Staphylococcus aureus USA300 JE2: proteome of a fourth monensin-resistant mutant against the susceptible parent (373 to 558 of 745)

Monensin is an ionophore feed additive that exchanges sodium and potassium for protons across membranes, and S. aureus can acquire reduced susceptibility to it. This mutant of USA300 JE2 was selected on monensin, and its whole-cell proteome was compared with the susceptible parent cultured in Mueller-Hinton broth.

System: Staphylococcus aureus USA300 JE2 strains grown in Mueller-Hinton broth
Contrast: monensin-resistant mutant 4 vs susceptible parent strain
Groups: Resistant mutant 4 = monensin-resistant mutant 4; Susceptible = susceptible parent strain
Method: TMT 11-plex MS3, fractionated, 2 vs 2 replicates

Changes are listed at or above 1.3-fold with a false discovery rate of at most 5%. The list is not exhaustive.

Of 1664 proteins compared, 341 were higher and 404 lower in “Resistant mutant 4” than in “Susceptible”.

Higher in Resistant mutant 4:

| Gene | Accession | Protein | Factor |
| --- | --- | --- | --- |
| SAOUHSC_01460 | Q2FYI6 | THUMP domain-containing protein | 1.5-fold |
| mnhF1 | Q2G2H6 | Na(+)/H(+) antiporter subunit F1 | 1.5-fold |
| SAOUHSC_02590 | Q2FVV1 | AA_permease domain-containing protein | 1.5-fold |
| nagB | Q2G0K8 | Glucosamine-6-phosphate deaminase | 1.5-fold |
| rimM | Q2FZ44 | Ribosome maturation factor RimM | 1.5-fold |
| recU | Q2FYI1 | Holliday junction resolvase RecU | 1.5-fold |
| queA | Q2FXT5 | S-adenosylmethionine:tRNA ribosyltransferase-isomerase | 1.5-fold |
| SAOUHSC_01265 | Q2FZ06 | TIGR00282 family metallophosphoesterase | 1.5-fold |
| SAOUHSC_01058 | Q2G1Y6 | GTP-binding protein TypA, putative | 1.5-fold |
| folD | Q2FZJ6 | Bifunctional protein FolD | 1.5-fold |
| lacD | P0A011 | Tagatose 1,6-diphosphate aldolase | 1.5-fold |
| rplL | P48860 | Large ribosomal subunit protein bL12 | 1.5-fold |
| fmtA | Q2FZK3 | Teichoic acid D-alanine hydrolase | 1.5-fold |
| copA | Q2FV64 | Copper-exporting P-type ATPase | 1.5-fold |
| rpsB | Q2FZ25 | Small ribosomal subunit protein uS2 | 1.5-fold |
| SAOUHSC_01675 | Q2FY00 | Iron transporter | 1.5-fold |
| secY | O08387 | Protein translocase subunit SecY | 1.5-fold |
| sarZ | Q2FVN3 | HTH-type transcriptional regulator SarZ | 1.5-fold |
| rpsR | Q2G111 | Small ribosomal subunit protein bS18 | 1.5-fold |
| SAOUHSC_01735 | Q2FXU7 | ThiF domain-containing protein | 1.5-fold |
| SAOUHSC_00501 | Q2G0P9 | NupC/NupG family nucleoside CNT transporter | 1.5-fold |
| SAOUHSC_02844 | Q2FV90 | Abhydrolase_3 domain-containing protein | 1.5-fold |
| SAOUHSC_00656 | Q2G0E9 | DhaL domain-containing protein | 1.5-fold |
| SAOUHSC_01163 | Q2FZ78 | Pseudouridine synthase | 1.5-fold |
| rpsE | Q2FW23 | Small ribosomal subunit protein uS5 | 1.5-fold |
| rpmE2 | Q2FWD8 | Large ribosomal subunit protein bL31B | 1.5-fold |
| SAOUHSC_00179 | Q2G1E6 | GFO_IDH_MocA domain-containing protein | 1.5-fold |
| SAOUHSC_02426 | Q2FW78 | Membrane protein, putative | 1.5-fold |
| SAOUHSC_02451 | Q2G2R5 | PTS system lactose-specific EIIA component | 1.5-fold |
| SAOUHSC_01677 | Q2FXZ8 | NfeD domain-containing protein | 1.4-fold |
| SAOUHSC_01314 | Q2FYW0 | Response regulator transcription factor | 1.4-fold |
| rplY | Q2G0S0 | 50S ribosomal protein L25 | 1.4-fold |
| SAOUHSC_02978 | Q2G221 | Phage infection protein, putative | 1.4-fold |
| SAOUHSC_00951 | Q2FZP9 | Putative phosphoesterase SAOUHSC_00951 | 1.4-fold |
| SAOUHSC_00692 | Q2G0B3 | ABC transporter ATP-binding protein/permease | 1.4-fold |
| SAOUHSC_01821 | Q2FXL4 | N6_Mtase domain-containing protein | 1.4-fold |
| rpsK | Q2FW31 | Small ribosomal subunit protein uS11 | 1.4-fold |
| rplR | Q2FW22 | Large ribosomal subunit protein uL18 | 1.4-fold |
| plsX | Q2FZ55 | Phosphate acyltransferase | 1.4-fold |
| SAOUHSC_00035 | Q2G1R7 | Rhodanese domain-containing protein | 1.4-fold |
| rplA | Q2G0P0 | Large ribosomal subunit protein uL1 | 1.4-fold |
| floA | Q2FXZ9 | Flotillin-like protein FloA | 1.4-fold |
| SAOUHSC_01601 | Q2FY64 | Alpha-amylase | 1.4-fold |
| SAOUHSC_00748 | Q2G072 | ABC transporter domain-containing protein | 1.4-fold |
| SAOUHSC_00180 | Q2G1E5 | Gfo/Idh/MocA family oxidoreductase | 1.4-fold |
| rpsP | Q2FZ45 | Small ribosomal subunit protein bS16 | 1.4-fold |
| rpsD | Q2FXK6 | Small ribosomal subunit protein uS4 | 1.4-fold |
| rplC | Q2FW06 | Large ribosomal subunit protein uL3 | 1.4-fold |
| rpsQ | Q2FW15 | Small ribosomal subunit protein uS17 | 1.4-fold |
| rpsT | Q2FXY6 | Small ribosomal subunit protein bS20 | 1.4-fold |
| SAOUHSC_02682 | Q2FVM0 | uroporphyrinogen-III C-methyltransferase | 1.4-fold |
| SAOUHSC_02840 | Q2FV94 | L-serine dehydratase | 1.4-fold |
| rpmA | Q2FXT0 | Large ribosomal subunit protein bL27 | 1.4-fold |
| fusA | Q2G0N1 | Elongation factor G | 1.4-fold |
| SAOUHSC_01072 | Q2FZF8 | UPF0298 protein SAOUHSC_01072 | 1.4-fold |
| rplE | Q2FW18 | Large ribosomal subunit protein uL5 | 1.4-fold |
| scpB | Q2FY77 | Segregation and condensation protein B | 1.4-fold |
| SAOUHSC_02579 | Q2FVW3 | FAD_binding_3 domain-containing protein | 1.4-fold |
| rplV | Q2FW11 | Large ribosomal subunit protein uL22 | 1.4-fold |
| SAOUHSC_01825 | Q2FXL0 | Aminotran_5 domain-containing protein | 1.4-fold |
| SAOUHSC_02723 | Q2FVI7 | Glycerate kinase, putative | 1.4-fold |
| rplQ | Q2FW33 | Large ribosomal subunit protein bL17 | 1.4-fold |
| SAOUHSC_01698 | Q2FXY2 | CRM domain-containing protein | 1.4-fold |
| SAOUHSC_02921 | Q2FV19 | Alpha-acetolactate decarboxylase | 1.4-fold |
| rpsU | Q2FXZ7 | Small ribosomal subunit protein bS21 | 1.4-fold |
| tgt | Q2FXT6 | Queuine tRNA-ribosyltransferase | 1.4-fold |
| rpsM | Q2FW30 | Small ribosomal subunit protein uS13 | 1.4-fold |
| SAOUHSC_01138 | Q2FZA1 | Uncharacterized N-acetyltransferase SAOUHSC_01138 | 1.4-fold |
| lytR | P60611 | Transcriptional regulatory protein LytR | 1.4-fold |
| SAOUHSC_00760 | Q2G061 | Uncharacterized membrane protein SAOUHSC_00760 | 1.4-fold |
| udk | Q2FXW6 | Uridine kinase | 1.4-fold |
| SAOUHSC_02979 | Q2G222 | N-acetylmuramoyl-L-alanine amidase domain-containing protein SAOUHSC_02979 | 1.4-fold |
| rpmD | P0A0G2 | Large ribosomal subunit protein uL30 | 1.4-fold |
| rpoE | Q2FWD0 | Probable DNA-directed RNA polymerase subunit delta | 1.4-fold |
| rpsH | Q2FW20 | Small ribosomal subunit protein uS8 | 1.4-fold |
| SAOUHSC_02597 | Q2FVU4 | PTS system component, putative | 1.4-fold |
| rplI | Q2G2T3 | Large ribosomal subunit protein bL9 | 1.4-fold |
| tarF | Q2G1C1 | Teichoic acid glycerol-phosphate transferase | 1.4-fold |
| bshC | Q2FZ98 | Putative cysteine ligase BshC | 1.4-fold |
| SAOUHSC_02620 | Q2FVS2 | DUF805 domain-containing protein | 1.4-fold |
| nusB | Q2FY45 | Transcription antitermination protein NusB | 1.4-fold |
| coaD | Q2FZF5 | Phosphopantetheine adenylyltransferase | 1.4-fold |
| SAOUHSC_00067 | Q2G1N9 | L-lactate permease | 1.4-fold |
| SAOUHSC_00605 | Q2G0G4 | N-acetyltransferase domain-containing protein | 1.4-fold |
| def | Q2FZG6 | Peptide deformylase | 1.4-fold |
| SAOUHSC_01801 | Q2FXN4 | Isocitrate dehydrogenase | 1.4-fold |
| SAOUHSC_00025 | Q2G253 | GRAM_POS_ANCHORING domain-containing protein | 1.4-fold |
| SAOUHSC_00167 | Q2G1F8 | Peptide ABC transporter, ATP-binding protein, putative | 1.4-fold |
| SAOUHSC_00192 | Q2G1D3 | Coagulase | 1.4-fold |
| aldA | Q2G1J0 | Putative aldehyde dehydrogenase AldA | 1.4-fold |
| rpsS | Q2FW10 | Small ribosomal subunit protein uS19 | 1.4-fold |
| cdr | O52582 | Coenzyme A disulfide reductase | 1.4-fold |
| SAOUHSC_02718 | Q2FVJ2 | ABC transporter ATP-binding protein | 1.4-fold |

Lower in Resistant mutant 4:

| Gene name | Protein id | Protein | Factor |
| --- | --- | --- | --- |
| metE | Q2G122 | 5-methyltetrahydropteroyltriglutamate--homocysteine methyltransferase | 2.1-fold |
| SAOUHSC_02605 | Q2FVT7 | M20_dimer domain-containing protein | 2-fold |
| SAOUHSC_01978 | Q2FX99 | UPF0754 membrane protein SAOUHSC_01978 | 2-fold |
| SAOUHSC_00123 | Q2G1J9 | Capsular polysaccharide biosynthesis protein Cap5J, putative | 2-fold |
| SAOUHSC_00554 | Q2G0K6 | SIS domain protein | 2-fold |
| hisF | Q2FUU3 | Multifunctional fusion protein | 2-fold |
| sarA | Q2G2U9 | Transcriptional regulator SarA | 2-fold |
| SAOUHSC_01051 | Q2G2G5 | DUF4064 domain-containing protein | 2-fold |
| xpt | Q2G0Y9 | Xanthine phosphoribosyltransferase | 2-fold |
| rsbW | Q2FWJ3 | Serine-protein kinase RsbW | 2-fold |
| SAOUHSC_00139 | Q2G1I3 | Acyl-CoA dehydrogenase | 2-fold |
| SAOUHSC_01742 | Q2FXU1 | (p)ppGpp synthase | 2-fold |
| SAOUHSC_02739 | Q2FVH3 | 2-dehydropantoate 2-reductase | 2-fold |
| alr1 | Q9ZAH5 | Alanine racemase 1 | 2-fold |
| trpD | Q2FYR7 | Anthranilate phosphoribosyltransferase | 1.9-fold |
| SAOUHSC_00127 | Q2G1J5 | Cap5N protein/UDP-glucose 4-epimerase, putative | 1.9-fold |
| SAOUHSC_02731 | Q2FVI0 | Na_H_Exchanger domain-containing protein | 1.9-fold |
| acpS | Q9ZAH6 | Holo-[acyl-carrier-protein] synthase | 1.9-fold |
| SAOUHSC_02154 | Q2FWW7 | ABC transporter, ATP-binding protein, putative | 1.9-fold |
| SAOUHSC_01707 | Q2FXX3 | Divalent metal cation transporter | 1.9-fold |
| SAOUHSC_01114 | Q2FZB8 | Fibrinogen-binding protein | 1.9-fold |
| ebpS | Q2FYF1 | Elastin-binding protein EbpS | 1.9-fold |
| SAOUHSC_00267 | Q2G180 | Uncharacterized protein | 1.9-fold |
| katA | Q2FYU7 | Catalase | 1.9-fold |
| SAOUHSC_01800 | Q2FXN6 | Two-component response regulator, putative | 1.9-fold |
| SAOUHSC_02468 | Q2FW49 | Acetolactate synthase, putative | 1.8-fold |
| SAOUHSC_02814 | Q2G2L4 | Integral membrane protein | 1.8-fold |
| secA2 | Q2FUW6 | Protein translocase subunit SecA 2 | 1.8-fold |
| SAOUHSC_00806 | Q2G021 | Uncharacterized protein | 1.8-fold |
| SAOUHSC_00319 | Q2G136 | Bac_luciferase domain-containing protein | 1.8-fold |
| SAOUHSC_02582 | Q2FVV9 | Putative formate dehydrogenase SAOUHSC_02582 | 1.8-fold |
| SAOUHSC_00688 | Q2G0B7 | Cytokinin riboside 5'-monophosphate phosphoribohydrolase | 1.8-fold |
| SAOUHSC_02447 | Q2G2D7 | PKS_ER domain-containing protein | 1.8-fold |
| SAOUHSC_02704 | Q2FVK7 | ZT_dimer domain-containing protein | 1.8-fold |
| SAOUHSC_00144 | Q2G1H9 | Acyl-CoA synthetase | 1.8-fold |
| SAOUHSC_01107 | Q2FZC5 | dITP/XTP pyrophosphatase | 1.8-fold |
| argG | Q2FZU1 | Argininosuccinate synthase | 1.8-fold |
| SAOUHSC_00320 | Q2G135 | FMN-dependent NADPH-azoreductase | 1.8-fold |
| SAOUHSC_00371 | Q2G0Z0 | YflT domain-containing protein | 1.8-fold |
| SAOUHSC_02689 | Q2G1U9 | Activator of Hsp90 ATPase homologue 1/2-like C-terminal domain-containing protein | 1.8-fold |
| SAOUHSC_01025 | Q2FZH9 | Uncharacterized protein | 1.8-fold |
| SAOUHSC_01604 | Q2FY61 | VOC domain-containing protein | 1.8-fold |
| SAOUHSC_02096 | Q2FX11 | YtxH domain-containing protein | 1.8-fold |
| SAOUHSC_01835 | Q2FXJ9 | HAD family hydrolase | 1.8-fold |
| thyA | Q2FYK5 | Thymidylate synthase | 1.8-fold |
| SAOUHSC_01874 | Q2FXH3 | Rhodanese domain-containing protein | 1.8-fold |
| SAOUHSC_00617 | Q2G0F2 | Uncharacterized protein | 1.8-fold |
| SAOUHSC_02150 | Q2FWX1 | Thioredoxin family protein | 1.7-fold |
| gtfB | Q2FUW8 | UDP-N-acetylglucosamine--peptide N-acetylglucosaminyltransferase stabilizing protein GtfB | 1.7-fold |
| SAOUHSC_01425 | Q2FYL4 | N-acetyltransferase domain-containing protein | 1.7-fold |
| SAOUHSC_00788 | Q2G038 | Gluconeogenesis factor | 1.7-fold |
| SAOUHSC_00190 | Q2G1D5 | GP-PDE domain-containing protein | 1.7-fold |
| SAOUHSC_02827 | Q2FVA6 | N-acetyltransferase domain-containing protein | 1.7-fold |
| guaB | Q2G0Y7 | Inosine-5'-monophosphate dehydrogenase | 1.7-fold |
| SAOUHSC_00370 | Q2G0Z1 | Uncharacterized protein | 1.7-fold |
| SAOUHSC_00452 | Q2G229 | Protein from nitrogen regulatory protein P-II (GLNB) family | 1.7-fold |
| SAOUHSC_02152 | Q2FWW9 | ABC transporter, ATP-binding protein, putative | 1.7-fold |
| SAOUHSC_02935 | Q2FV08 | HTH-type transcriptional regulator | 1.7-fold |
| nfrA | Q2G0Z5 | NADPH-dependent oxidoreductase | 1.7-fold |
| agrB | Q2FWM7 | Accessory gene regulator protein B | 1.7-fold |
| lip2 | Q2G155 | Lipase 2 | 1.7-fold |
| hssR | Q2FVQ9 | Heme response regulator HssR | 1.7-fold |
| tenA | Q2FWG0 | Aminopyrimidine aminohydrolase | 1.7-fold |
| proC | Q2FY68 | Pyrroline-5-carboxylate reductase | 1.7-fold |
| mraZ | Q2FZ97 | Transcriptional regulator MraZ | 1.7-fold |
| SAOUHSC_01815 | Q2FXM0 | UPF0173 metal-dependent hydrolase SAOUHSC_01815 | 1.7-fold |
| SAOUHSC_02876 | Q2FV61 | Aminotransferase | 1.7-fold |
| addB | Q2FZT6 | ATP-dependent helicase/deoxyribonuclease subunit B | 1.6-fold |
| gpsB | Q2FYI5 | Cell cycle protein GpsB | 1.6-fold |
| aldH1 | Q2FWX9 | 4,4'-diaponeurosporen-aldehyde dehydrogenase | 1.6-fold |
| SAOUHSC_02390 | Q2FWA8 | Lytic regulatory protein, putative | 1.6-fold |
| pstB | Q2FYQ0 | Phosphate import ATP-binding protein PstB | 1.6-fold |
| graX | Q2G0E1 | Auxiliary protein GraX | 1.6-fold |
| SAOUHSC_01326 | Q2FYU8 | AA_permease domain-containing protein | 1.6-fold |
| SAOUHSC_02330 | Q2FWG1 | Phosphomethylpyrimidine kinase | 1.6-fold |
| SAOUHSC_01799 | Q2FXN7 | Sensor protein kinase WalK | 1.6-fold |
| SAOUHSC_01490 | Q2FYG2 | DNA-binding protein HU, putative | 1.6-fold |
| esxA | Q2G189 | Type VII secretion system extracellular protein A | 1.6-fold |
| SAOUHSC_00209 | Q2G219 | PTS system, glucose-specific IIBC component, putative | 1.6-fold |
| esxB | Q2G182 | Type VII secretion system extracellular protein B | 1.6-fold |
| truB | Q2G2Q3 | tRNA pseudouridine synthase B | 1.6-fold |
| SAOUHSC_02057 | Q2FX43 | dUTP diphosphatase | 1.6-fold |
| SAOUHSC_00849 | Q2FZY5 | Probable cysteine desulfurase | 1.6-fold |
| essB | Q2G185 | Type VII secretion system protein EssB | 1.6-fold |
| SAOUHSC_00851 | Q2FZY3 | Iron-sulfur cluster assembly SufBD family protein SAOUHSC_00851 | 1.6-fold |
| SAOUHSC_02662 | Q2FVP0 | PTS system sucrose-specific IIBC component | 1.6-fold |
| SAOUHSC_01254 | Q2FZ17 | HTH gntR-type domain-containing protein | 1.6-fold |
| aroC | Q2FYG9 | Chorismate synthase | 1.6-fold |
| SAOUHSC_01710 | Q2FXX0 | Acetyl-CoA carboxylase, biotin carboxyl carrier protein, putative | 1.6-fold |
| SAOUHSC_02725 | Q2FVI5 | Bcr/CflA family efflux transporter | 1.6-fold |
| SAOUHSC_01477 | Q2G257 | Zinc metallopeptidase | 1.6-fold |
| dtd | Q2FXU2 | D-aminoacyl-tRNA deacylase | 1.6-fold |
| SAOUHSC_01050 | Q2G2G6 | DUF4064 domain-containing protein | 1.5-fold |